== Esophageal biopsy proteins in adult eosinophilic esophagitis versus healthy esophagus ==

Eosinophilic esophagitis is a chronic allergic inflammation of the esophagus, driven by type 2 immunity and marked by eosinophils infiltrating the squamous epithelium. Pooled proximal and distal biopsies from adult patients were compared with biopsies from adults with a healthy esophagus. Total protein from ground tissue was measured by label-free mass spectrometry.

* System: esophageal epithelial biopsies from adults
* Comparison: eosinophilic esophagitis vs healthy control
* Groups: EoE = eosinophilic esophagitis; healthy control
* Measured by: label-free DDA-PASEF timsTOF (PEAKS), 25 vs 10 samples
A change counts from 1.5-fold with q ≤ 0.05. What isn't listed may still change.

Of 1690 proteins compared, 127 were higher and 113 lower in “EoE” than in “healthy control”.

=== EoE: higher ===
Periostin (POSTN) [Q15063]: 17-fold, 25/25 agree, q=5e-07; Eosinophil cationic protein (RNASE3) [P12724]: 8.2-fold, 25/25 agree, q=0.001; 1-phosphatidylinositol 4,5-bisphosphate phosphodiesterase delta-1 (PLCD1) [P51178]: 4.3-fold, 22/25 agree, q=0.002; Proteoglycan 3 (PRG3) [Q9Y2Y8]: 4.2-fold, 24/25 agree, q=0.0001; Polyunsaturated fatty acid lipoxygenase ALOX15 (ALOX15) [P16050]: 3.9-fold, 25/25 agree, q=7e-06; CD44 antigen (CD44) [P16070]: 3.6-fold, 25/25 agree, q=2e-09; Non-secretory ribonuclease (RNASE2) [P10153]: 3.5-fold, 21/24 agree, q=0.03; Carbonic anhydrase 2 (CA2) [P00918]: 3.3-fold, 23/25 agree, q=0.003; Antithrombin-III (SERPINC1) [P01008]: 3.3-fold, 25/25 agree, q=1e-07; Proteasome subunit alpha type-1 (PSMA1) [P25786]: 3.2-fold, 24/25 agree, q=0.01; Inter-alpha-trypsin inhibitor heavy chain H1 (ITIH1) [P19827]: 3.2-fold, 23/25 agree, q=0.0004; Collagen alpha-1(VI) chain (COL6A1) [P12109]: 3.2-fold, 22/25 agree, q=0.002; Solute carrier family 25 member 3 (SLC25A3) [Q00325]: 2.9-fold, 25/25 agree, q=1e-06; Proteasome subunit alpha type-3 (PSMA3) [P25788]: 2.8-fold, 23/24 agree, q=0.0003; NADH-cytochrome b5 reductase 3 (CYB5R3) [P00387]: 2.7-fold, 24/25 agree, q=4e-05; Bone marrow proteoglycan (PRG2) [P13727]: 2.7-fold, 23/25 agree, q=0.006; Eosinophil peroxidase (EPX) [P11678]: 2.6-fold, 22/25 agree, q=0.002; EF-hand domain-containing protein D2 (EFHD2) [Q96C19]: 2.6-fold, 25/25 agree, q=8e-05; Interferon-induced GTP-binding protein Mx1 (MX1) [P20591]: 2.5-fold, 23/25 agree, q=0.001; 10 kDa heat shock protein, mitochondrial (HSPE1) [P61604]: 2.5-fold, 25/25 agree, q=2e-05; Keratin, type I cytoskeletal 16 (KRT16) [P08779]: 2.5-fold, 21/25 agree, q=0.003; Translocon-associated protein subunit delta (SSR4) [P51571]: 2.5-fold, 20/22 agree, q=0.007; Caveolae-associated protein 1 (CAVIN1) [Q6NZI2]: 2.5-fold, 24/25 agree, q=0.001; Coronin-1A (CORO1A) [P31146]: 2.4-fold, 24/25 agree, q=0.005; Cathepsin D (CTSD) [P07339]: 2.4-fold, 25/25 agree, q=2e-08; Vitamin D-binding protein (GC) [P02774]: 2.4-fold, 24/25 agree, q=0.004; Lysine--tRNA ligase (KARS1) [Q15046]: 2.3-fold, 25/25 agree, q=2e-05; HLA class I histocompatibility antigen, A alpha chain (HLA-A) [P04439]: 2.3-fold, 23/25 agree, q=0.002; Keratin, type I cytoskeletal 17 (KRT17) [Q04695]: 2.3-fold, 20/25 agree, q=0.02.
Biglycan (BGN) [P21810]: 2.3-fold, 24/25 agree, q=0.001; SH3 domain-binding protein 1 (SH3BP1) [Q9Y3L3]: 2.2-fold, 24/25 agree, q=0.0004; Fibrinogen alpha chain (FGA) [P02671]: 2.2-fold, 23/25 agree, q=0.0004; ATP synthase peripheral stalk subunit OSCP, mitochondrial (ATP5PO) [P48047]: 2.2-fold, 23/25 agree, q=0.002; Stomatin (STOM) [P27105]: 2.1-fold, 23/25 agree, q=0.007; COP9 signalosome complex subunit 4 (COPS4) [Q9BT78]: 2.1-fold, 20/21 agree, q=0.02; X-ray repair cross-complementing protein 5 (XRCC5) [P13010]: 2.1-fold, 25/25 agree, q=7e-06; Activated RNA polymerase II transcriptional coactivator p15 (SUB1) [P53999]: 2.1-fold, 25/25 agree, q=5e-05; RNA-binding protein Raly (RALY) [Q9UKM9]: 2.1-fold, 23/25 agree, q=0.002; Protein RCC2 (RCC2) [Q9P258]: 2.1-fold, 21/23 agree, q=0.004; Alcohol dehydrogenase class-3 (ADH5) [P11766]: 2.1-fold, 23/25 agree, q=0.0008; 26S proteasome non-ATPase regulatory subunit 6 (PSMD6) [Q15008]: 2.1-fold, 24/25 agree, q=0.0007; Keratin, type I cytoskeletal 14 (KRT14) [P02533]: 2.1-fold, 22/25 agree, q=0.008; Protein S100-A4 (S100A4) [P26447]: 2-fold, 19/21 agree, q=0.02; Vimentin (VIM) [P08670]: 2-fold, 25/25 agree, q=0.0002; Leucine-rich repeat-containing protein 47 (LRRC47) [Q8N1G4]: 2-fold, 23/24 agree, q=0.009; Protein DEK (DEK) [P35659]: 2-fold, 25/25 agree, q=8e-06; ELAV-like protein 1 (ELAVL1) [Q15717]: 2-fold, 22/25 agree, q=0.003; NADH dehydrogenase [ubiquinone] iron-sulfur protein 3, mitochondrial (NDUFS3) [O75489]: 2-fold, 21/23 agree, q=0.03; Serpin B4 (SERPINB4) [P48594]: 2-fold, 24/25 agree, q=0.0002; Copine-1 (CPNE1) [Q99829]: 2-fold, 20/20 agree, q=0.0002; HLA class II histocompatibility antigen gamma chain (CD74) [P04233]: 1.9-fold, 25/25 agree, q=0.0004; Farnesyl pyrophosphate synthase (FDPS) [P14324]: 1.9-fold, 22/25 agree, q=0.02; Alpha-1-acid glycoprotein 1 (ORM1) [P02763]: 1.9-fold, 24/25 agree, q=0.0004; Stomatin-like protein 2, mitochondrial (STOML2) [Q9UJZ1]: 1.9-fold, 24/24 agree, q=0.002; Apoptosis-inducing factor 1, mitochondrial (AIFM1) [O95831]: 1.9-fold, 24/25 agree, q=0.001; Cleavage and polyadenylation specificity factor subunit 6 (CPSF6) [Q16630]: 1.9-fold, 23/24 agree, q=0.01; Apolipoprotein A-I (APOA1) [P02647]: 1.8-fold, 22/25 agree, q=0.002; EH domain-containing protein 2 (EHD2) [Q9NZN4]: 1.8-fold, 22/24 agree, q=0.007.
Thioredoxin-dependent peroxide reductase, mitochondrial (PRDX3) [P30048]: 1.8-fold, 25/25 agree, q=0.0002; Eukaryotic translation initiation factor 6 (EIF6) [P56537]: 1.8-fold, 25/25 agree, q=0.001; Annexin A6 (ANXA6) [P08133]: 1.8-fold, 22/25 agree, q=0.01; Proteasome subunit beta type-8 (PSMB8) [P28062]: 1.8-fold, 21/25 agree, q=0.03; Moesin (MSN) [P26038]: 1.8-fold, 25/25 agree, q=0.0007; Myosin light polypeptide 6 (MYL6) [P60660]: 1.8-fold, 25/25 agree, q=1e-06; EH domain-containing protein 1 (EHD1) [Q9H4M9]: 1.8-fold, 24/25 agree, q=0.02; Collagen alpha-2(I) chain (COL1A2) [P08123]: 1.8-fold, 23/25 agree, q=0.02; Fibrinogen beta chain (FGB) [P02675]: 1.8-fold, 23/25 agree, q=0.01; Scinderin (SCIN) [Q9Y6U3]: 1.8-fold, 21/25 agree, q=0.004; Fibrinogen gamma chain (FGG) [P02679]: 1.8-fold, 22/25 agree, q=0.01; Decorin (DCN) [P07585]: 1.8-fold, 22/25 agree, q=0.01; Cleavage and polyadenylation specificity factor subunit 5 (NUDT21) [O43809]: 1.8-fold, 21/24 agree, q=0.02; NADH dehydrogenase [ubiquinone] 1 beta subcomplex subunit 10 (NDUFB10) [O96000]: 1.7-fold, 24/25 agree, q=0.01; KH domain-containing, RNA-binding, signal transduction-associated protein 1 (KHDRBS1) [Q07666]: 1.7-fold, 24/25 agree, q=0.002; CD9 antigen (CD9) [P21926]: 1.7-fold, 25/25 agree, q=1e-06; Extended synaptotagmin-1 (ESYT1) [Q9BSJ8]: 1.7-fold, 25/25 agree, q=4e-05; Glutathione S-transferase omega-1 (GSTO1) [P78417]: 1.7-fold, 24/25 agree, q=0.002; Aspartate aminotransferase, mitochondrial (GOT2) [P00505]: 1.7-fold, 24/25 agree, q=0.005; Signal transducer and activator of transcription 3 (STAT3) [P40763]: 1.7-fold, 23/25 agree, q=0.03; Filamin-A (FLNA) [P21333]: 1.7-fold, 21/25 agree, q=0.004; Immunoglobulin heavy constant alpha 1 (IGHA1) [P01876]: 1.7-fold, 22/25 agree, q=0.03; 14-3-3 protein eta (YWHAH) [Q04917]: 1.7-fold, 22/25 agree, q=0.03; PDZ and LIM domain protein 1 (PDLIM1) [O00151]: 1.7-fold, 25/25 agree, q=2e-05; High mobility group protein B2 (HMGB2) [P26583]: 1.7-fold, 22/25 agree, q=0.01; Clathrin interactor 1 (CLINT1) [Q14677]: 1.7-fold, 24/25 agree, q=0.003; Vitronectin (VTN) [P04004]: 1.7-fold, 22/25 agree, q=0.02; Complement factor B (CFB) [P00751]: 1.7-fold, 22/25 agree, q=0.01; Enoyl-CoA hydratase, mitochondrial (ECHS1) [P30084]: 1.7-fold, 25/25 agree, q=0.0007.
MAGUK p55 subfamily member 7 (MPP7) [Q5T2T1]: 1.7-fold, 23/25 agree, q=0.02; E3 ubiquitin/ISG15 ligase TRIM25 (TRIM25) [Q14258]: 1.7-fold, 22/25 agree, q=0.02; ATP-dependent RNA helicase A (DHX9) [Q08211]: 1.6-fold, 23/25 agree, q=0.005; Nucleolar RNA helicase 2 (DDX21) [Q9NR30]: 1.6-fold, 23/25 agree, q=0.03; UDP-glucose 4-epimerase (GALE) [Q14376]: 1.6-fold, 23/25 agree, q=0.01; Y-box-binding protein 1 (YBX1) [P67809]: 1.6-fold, 21/25 agree, q=0.008; Epiplakin (EPPK1) [P58107]: 1.6-fold, 22/25 agree, q=0.004; Thioredoxin domain-containing protein 17 (TXNDC17) [Q9BRA2]: 1.6-fold, 22/25 agree, q=0.01; Succinate--CoA ligase [ADP/GDP-forming] subunit alpha, mitochondrial (SUCLG1) [P53597]: 1.6-fold, 23/25 agree, q=0.008; Sodium/potassium-transporting ATPase subunit beta-3 (ATP1B3) [P54709]: 1.6-fold, 22/25 agree, q=0.01; Thymidine phosphorylase (TYMP) [P19971]: 1.6-fold, 22/25 agree, q=0.002; Nucleophosmin (NPM1) [P06748]: 1.6-fold, 23/25 agree, q=0.01; Coatomer subunit delta (ARCN1) [P48444]: 1.6-fold, 23/25 agree, q=0.01; Myosin-9 (MYH9) [P35579]: 1.6-fold, 25/25 agree, q=6e-07; Prohibitin 1 (PHB1) [P35232]: 1.6-fold, 25/25 agree, q=1e-06; Interleukin enhancer-binding factor 3 (ILF3) [Q12906]: 1.6-fold, 23/25 agree, q=0.03; Leukotriene A-4 hydrolase (LTA4H) [P09960]: 1.6-fold, 24/25 agree, q=0.0002; NADH dehydrogenase [ubiquinone] flavoprotein 1, mitochondrial (NDUFV1) [P49821]: 1.6-fold, 23/25 agree, q=0.03; Ceruloplasmin (CP) [P00450]: 1.6-fold, 25/25 agree, q=0.0007; Eukaryotic translation initiation factor 3 subunit J (EIF3J) [O75822]: 1.6-fold, 24/25 agree, q=0.05; Cytochrome b-c1 complex subunit 1, mitochondrial (UQCRC1) [P31930]: 1.6-fold, 25/25 agree, q=0.0003; Polypyrimidine tract-binding protein 1 (PTBP1) [P26599]: 1.6-fold, 25/25 agree, q=0.001; Heterogeneous nuclear ribonucleoprotein L (HNRNPL) [P14866]: 1.6-fold, 24/25 agree, q=0.002; 26S proteasome regulatory subunit 6B (PSMC4) [P43686]: 1.6-fold, 20/24 agree, q=0.04; Heterogeneous nuclear ribonucleoproteins C1/C2 (HNRNPC) [P07910]: 1.5-fold, 25/25 agree, q=2e-05; Eukaryotic translation initiation factor 2 subunit 3 (EIF2S3) [P41091]: 1.5-fold, 25/25 agree, q=0.0008; Serine/arginine-rich splicing factor 5 (SRSF5) [Q13243]: 1.5-fold, 25/25 agree, q=0.002; Protein SET (SET) [Q01105]: 1.5-fold, 25/25 agree, q=0.0002; Catalase (CAT) [P04040]: 1.5-fold, 21/25 agree, q=0.01.
Heterogeneous nuclear ribonucleoprotein D0 (HNRNPD) [Q14103]: 1.5-fold, 24/25 agree, q=0.001; Adenylyl cyclase-associated protein 1 (CAP1) [Q01518]: 1.5-fold, 25/25 agree, q=2e-05; Cytochrome c oxidase subunit 5B, mitochondrial (COX5B) [P10606]: 1.5-fold, 25/25 agree, q=0.006; Proteasome subunit alpha type-5 (PSMA5) [P28066]: 1.5-fold, 25/25 agree, q=0.002; T-complex protein 1 subunit zeta (CCT6A) [P40227]: 1.5-fold, 25/25 agree, q=0.0001; Spliceosome RNA helicase DDX39B (DDX39B) [Q13838]: 1.5-fold, 21/23 agree, q=0.01; Adenylosuccinate synthetase isozyme 2 (ADSS2) [P30520]: 1.5-fold, 23/25 agree, q=0.04; Sorting nexin-6 (SNX6) [Q9UNH7]: 1.5-fold, 24/25 agree, q=0.007; DNA replication licensing factor MCM3 (MCM3) [P25205]: 1.5-fold, 22/25 agree, q=0.04; Stress-70 protein, mitochondrial (HSPA9) [P38646]: 1.5-fold, 25/25 agree, q=4e-06; Protein PML (PML) [P29590]: 1.5-fold, 23/25 agree, q=0.02.

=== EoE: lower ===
Tropomyosin alpha-4 chain (TPM4) [P67936]: 5.7-fold, 22/22 agree, q=0.001; Cornulin (CRNN) [Q9UBG3]: 5-fold, 23/25 agree, q=0.0004; Keratin, type II cytoskeletal 78 (KRT78) [Q8N1N4]: 4.6-fold, 25/25 agree, q=1e-06; Protein-glutamine gamma-glutamyltransferase E (TGM3) [Q08188]: 4.2-fold, 25/25 agree, q=2e-05; Involucrin (IVL) [P07476]: 3.8-fold, 24/25 agree, q=2e-05; Small proline-rich protein 3 (SPRR3) [Q9UBC9]: 3.8-fold, 23/25 agree, q=0.0002; Phospholipase A-2-activating protein (PLAA) [Q9Y263]: 3.6-fold, 24/25 agree, q=2e-05; Guanylate-binding protein 1 (GBP1) [P32455]: 3.5-fold, 23/23 agree, q=0.002; Acetoacetyl-CoA synthetase (AACS) [Q86V21]: 3.3-fold, 17/23 agree, q=0.04; Interleukin-1 receptor antagonist protein (IL1RN) [P18510]: 3.2-fold, 24/25 agree, q=0.0001; Uridylate-specific endoribonuclease (ENDOU) [P21128]: 3.1-fold, 24/25 agree, q=2e-05; Extracellular matrix protein 1 (ECM1) [Q16610]: 3-fold, 24/25 agree, q=5e-05; Protein S100-A9 (S100A9) [P06702]: 3-fold, 24/25 agree, q=9e-05; Alpha-2-macroglobulin-like protein 1 (A2ML1) [A8K2U0]: 3-fold, 25/25 agree, q=3e-07.
V-set and immunoglobulin domain-containing protein 10-like (VSIG10L) [Q86VR7]: 2.7-fold, 20/25 agree, q=0.01; ERO1-like protein alpha (ERO1A) [Q96HE7]: 2.7-fold, 25/25 agree, q=1e-07; Keratin, type II cytoskeletal 6B (KRT6B) [P04259]: 2.7-fold, 23/25 agree, q=0.0009; Kinesin-associated protein 3 (KIFAP3) [Q92845]: 2.6-fold, 25/25 agree, q=1e-06; Apolipoprotein A-IV (APOA4) [P06727]: 2.6-fold, 20/24 agree, q=0.05; Heterochromatin protein 1-binding protein 3 (HP1BP3) [Q5SSJ5]: 2.4-fold, 21/22 agree, q=0.007; Cystatin-B (CSTB) [P04080]: 2.4-fold, 23/25 agree, q=0.0007; Cytoplasmic aconitate hydratase (ACO1) [P21399]: 2.3-fold, 23/24 agree, q=0.002; Eukaryotic translation initiation factor 4 gamma 2 (EIF4G2) [P78344]: 2.3-fold, 20/21 agree, q=0.005; Mucin-21 (MUC21) [Q5SSG8]: 2.2-fold, 23/24 agree, q=0.0001; Receptor expression-enhancing protein 5 (REEP5) [Q00765]: 2.2-fold, 16/17 agree, q=0.03; Transforming acidic coiled-coil-containing protein 2 (TACC2) [O95359]: 2.2-fold, 22/23 agree, q=0.007; Inter-alpha-trypsin inhibitor heavy chain H4 (ITIH4) [Q14624]: 2.2-fold, 20/25 agree, q=0.02; Protein S100-A8 (S100A8) [P05109]: 2.1-fold, 25/25 agree, q=6e-05.
Periplakin (PPL) [O60437]: 2.1-fold, 25/25 agree, q=7e-06; Methylmalonyl-CoA mutase, mitochondrial (MMUT) [P22033]: 2.1-fold, 25/25 agree, q=0.008; Calcium-activated chloride channel regulator 4 (CLCA4) [Q14CN2]: 2.1-fold, 23/25 agree, q=0.001; Keratin, type II cytoskeletal 2 oral (KRT76) [Q01546]: 2.1-fold, 14/17 agree, q=0.008; Mediator of RNA polymerase II transcription subunit 15 (MED15) [Q96RN5]: 2.1-fold, 23/25 agree, q=0.01; NADP-dependent malic enzyme (ME1) [P48163]: 2.1-fold, 17/17 agree, q=0.002; Beta/gamma crystallin domain-containing protein 1 (CRYBG1) [Q9Y4K1]: 2.1-fold, 23/25 agree, q=0.009; Proteasome adapter and scaffold protein ECM29 (ECPAS) [Q5VYK3]: 2-fold, 23/24 agree, q=0.009; Zinc finger protein 185 (ZNF185) [O15231]: 2-fold, 24/25 agree, q=0.0008; Protein S100-A16 (S100A16) [Q96FQ6]: 2-fold, 22/25 agree, q=0.002; Serine/threonine-protein phosphatase 4 regulatory subunit 1 (PPP4R1) [Q8TF05]: 2-fold, 13/14 agree, q=0.03; Calponin-3 (CNN3) [Q15417]: 2-fold, 21/24 agree, q=0.009; CDK5 regulatory subunit-associated protein 3 (CDK5RAP3) [Q96JB5]: 2-fold, 22/22 agree, q=0.01; Protein-glutamine gamma-glutamyltransferase K (TGM1) [P22735]: 2-fold, 25/25 agree, q=2e-05.
REST corepressor 1 (RCOR1) [Q9UKL0]: 2-fold, 21/25 agree, q=0.04; Leukocyte elastase inhibitor (SERPINB1) [P30740]: 2-fold, 25/25 agree, q=3e-06; Calmodulin-like protein 3 (CALML3) [P27482]: 2-fold, 22/25 agree, q=0.002; N-acetyl-D-glucosamine kinase (NAGK) [Q9UJ70]: 1.9-fold, 24/25 agree, q=0.0008; 2-oxoisovalerate dehydrogenase subunit beta, mitochondrial (BCKDHB) [P21953]: 1.9-fold, 25/25 agree, q=0.0004; Large ribosomal subunit protein eL13 (RPL13) [P26373]: 1.9-fold, 25/25 agree, q=0.0004; Serine protease inhibitor Kazal-type 5 (SPINK5) [Q9NQ38]: 1.9-fold, 23/25 agree, q=0.002; E3 SUMO-protein ligase RanBP2 (RANBP2) [P49792]: 1.9-fold, 24/25 agree, q=0.009; Obg-like ATPase 1 (OLA1) [Q9NTK5]: 1.9-fold, 24/25 agree, q=0.0007; Transforming growth factor-beta-induced protein ig-h3 (TGFBI) [Q15582]: 1.9-fold, 22/25 agree, q=0.004; 6-phosphogluconate dehydrogenase, decarboxylating (PGD) [P52209]: 1.9-fold, 24/25 agree, q=2e-05; Sciellin (SCEL) [O95171]: 1.9-fold, 25/25 agree, q=0.0001; Protein phosphatase 1 regulatory subunit 7 (PPP1R7) [Q15435]: 1.9-fold, 25/25 agree, q=0.001; Pyridoxal kinase (PDXK) [O00764]: 1.8-fold, 23/25 agree, q=0.007.
Keratin, type II cytoskeletal 4 (KRT4) [P19013]: 1.8-fold, 25/25 agree, q=0.0007; Chloride intracellular channel protein 3 (CLIC3) [O95833]: 1.8-fold, 24/25 agree, q=0.001; Calpain-14 (CAPN14) [A8MX76]: 1.8-fold, 22/24 agree, q=0.03; Caldesmon (CALD1) [Q05682]: 1.8-fold, 24/25 agree, q=7e-05; Fatty acid CoA ligase Acsl3 (ACSL3) [O95573]: 1.8-fold, 23/24 agree, q=0.004; Tumor necrosis factor receptor superfamily member 6 (FAS) [P25445]: 1.8-fold, 25/25 agree, q=0.002; Integrin beta-2 (ITGB2) [P05107]: 1.8-fold, 18/25 agree, q=0.04; Liver carboxylesterase 1 (CES1) [P23141]: 1.8-fold, 22/25 agree, q=0.04; Methionine--tRNA ligase, cytoplasmic (MARS1) [P56192]: 1.8-fold, 20/24 agree, q=0.05; Vacuolar protein sorting-associated protein VTA1 homolog (VTA1) [Q9NP79]: 1.8-fold, 21/24 agree, q=0.04; Inositol 1,4,5-trisphosphate-gated calcium channel ITPR3 (ITPR3) [Q14573]: 1.7-fold, 24/25 agree, q=0.007; Sorbitol dehydrogenase (SORD) [Q00796]: 1.7-fold, 22/23 agree, q=0.03; Golgi resident protein GCP60 (ACBD3) [Q9H3P7]: 1.7-fold, 20/25 agree, q=0.05; Envoplakin (EVPL) [Q92817]: 1.7-fold, 25/25 agree, q=8e-06.
Switch-associated protein 70 (SWAP70) [Q9UH65]: 1.7-fold, 25/25 agree, q=0.002; D-3-phosphoglycerate dehydrogenase (PHGDH) [O43175]: 1.7-fold, 22/25 agree, q=0.006; Plexin-B2 (PLXNB2) [O15031]: 1.7-fold, 25/25 agree, q=0.002; Plakophilin-3 (PKP3) [Q9Y446]: 1.7-fold, 25/25 agree, q=2e-05; Aldehyde dehydrogenase, dimeric NADP-preferring (ALDH3A1) [P30838]: 1.7-fold, 19/25 agree, q=0.03; Keratin, type I cytoskeletal 12 (KRT12) [Q99456]: 1.7-fold, 15/16 agree, q=0.03; Aldo-keto reductase family 1 member B10 (AKR1B10) [O60218]: 1.7-fold, 22/25 agree, q=0.02; Lysophospholipase D GDPD3 (GDPD3) [Q7L5L3]: 1.7-fold, 21/23 agree, q=0.02; Microtubule-actin cross-linking factor 1, isoforms 1/2/3/4/5 (MACF1) [Q9UPN3]: 1.7-fold, 24/25 agree, q=0.0005; Aldehyde dehydrogenase family 16 member A1 (ALDH16A1) [Q8IZ83]: 1.7-fold, 22/23 agree, q=0.02; Protein NDRG1 (NDRG1) [Q92597]: 1.7-fold, 24/25 agree, q=0.001; Ubiquitin-like modifier-activating enzyme 6 (UBA6) [A0AVT1]: 1.7-fold, 23/25 agree, q=0.008; NADH dehydrogenase [ubiquinone] 1 beta subcomplex subunit 8, mitochondrial (NDUFB8) [O95169]: 1.7-fold, 24/25 agree, q=0.002; Alpha-crystallin B chain (CRYAB) [P02511]: 1.7-fold, 19/19 agree, q=0.007.
Bifunctional purine biosynthesis protein ATIC (ATIC) [P31939]: 1.7-fold, 23/25 agree, q=0.02; Sulfotransferase 2B1 (SULT2B1) [O00204]: 1.6-fold, 23/25 agree, q=0.002; Delphilin (GRID2IP) [A4D2P6]: 1.6-fold, 19/20 agree, q=0.02; ATP-binding cassette sub-family F member 1 (ABCF1) [Q8NE71]: 1.6-fold, 19/25 agree, q=0.05; Protein S100-A14 (S100A14) [Q9HCY8]: 1.6-fold, 22/25 agree, q=0.004; Cyclin-dependent kinase 1 (CDK1) [P06493]: 1.6-fold, 25/25 agree, q=0.01; RNA-binding protein FUS (FUS) [P35637]: 1.6-fold, 24/25 agree, q=0.003; Transmembrane protease serine 11B (TMPRSS11B) [Q86T26]: 1.6-fold, 24/25 agree, q=0.002; Carbonyl reductase [NADPH] 3 (CBR3) [O75828]: 1.6-fold, 24/25 agree, q=0.01; S-adenosylmethionine synthase isoform type-2 (MAT2A) [P31153]: 1.6-fold, 25/25 agree, q=0.02; Destrin (DSTN) [P60981]: 1.6-fold, 20/25 agree, q=0.03; H/ACA ribonucleoprotein complex subunit 1 (GAR1) [Q9NY12]: 1.6-fold, 21/25 agree, q=0.02; All-trans-retinol dehydrogenase [NAD(+)] ADH7 (ADH7) [P40394]: 1.6-fold, 23/25 agree, q=0.001; Cold shock domain-containing protein E1 (CSDE1) [O75534]: 1.6-fold, 22/25 agree, q=0.02.
Specifically androgen-regulated gene protein (SARG) [Q9BW04]: 1.6-fold, 23/25 agree, q=0.02; Keratin, type I cytoskeletal 13 (KRT13) [P13646]: 1.6-fold, 24/25 agree, q=0.0002; Keratin, type II cytoskeletal 1 (KRT1) [P04264]: 1.6-fold, 24/25 agree, q=0.004; Transmembrane protein 43 (TMEM43) [Q9BTV4]: 1.6-fold, 22/25 agree, q=0.02; Ras-related protein Rab-27A (RAB27A) [P51159]: 1.6-fold, 24/25 agree, q=0.04; Ornithine aminotransferase, mitochondrial (OAT) [P04181]: 1.6-fold, 22/25 agree, q=0.01; Rhotekin-2 (RTKN2) [Q8IZC4]: 1.6-fold, 23/25 agree, q=0.02; Serine/arginine-rich splicing factor 7 (SRSF7) [Q16629]: 1.5-fold, 23/25 agree, q=0.005; Glycolipid transfer protein (GLTP) [Q9NZD2]: 1.5-fold, 23/25 agree, q=0.008; Desmocollin-2 (DSC2) [Q02487]: 1.5-fold, 21/25 agree, q=0.01; Desmoglein-1 (DSG1) [Q02413]: 1.5-fold, 23/25 agree, q=0.01; Dedicator of cytokinesis protein 3 (DOCK3) [Q8IZD9]: 1.5-fold, 24/25 agree, q=0.004; Signal recognition particle receptor subunit beta (SRPRB) [Q9Y5M8]: 1.5-fold, 23/25 agree, q=0.01; Dynein axonemal heavy chain 3 (DNAH3) [Q8TD57]: 1.5-fold, 25/25 agree, q=0.01.
Large ribosomal subunit protein eL32 (RPL32) [P62910]: 1.5-fold, 25/25 agree, q=9e-05.

Eosinophil granule proteins (eosinophil cationic protein, RNASE2, PRG2, PRG3 and eosinophil peroxidase) rise together with periostin and ALOX15, both induced by IL-13. Cornified-envelope and late differentiation proteins such as cornulin, involucrin, transglutaminase 3, SPRR3 and KRT78 fall. Several plasma proteins (antithrombin, ITIH1, vitamin D-binding protein, apolipoprotein A-I) are also higher, which may partly reflect more blood or exudate in inflamed tissue rather than epithelial expression.